Biuret

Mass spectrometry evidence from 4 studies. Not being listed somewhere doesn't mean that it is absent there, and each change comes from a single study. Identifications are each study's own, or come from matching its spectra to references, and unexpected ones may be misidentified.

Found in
  inflorescence (Arabidopsis thaliana)	1 study
  leaf (Arabidopsis thaliana)	1 study
  root (Arabidopsis thaliana)	1 study
  skeletal muscle (Bos taurus)	1 study
  blood serum (Mus musculus)	1 study
  blood plasma (Rattus norvegicus)	1 study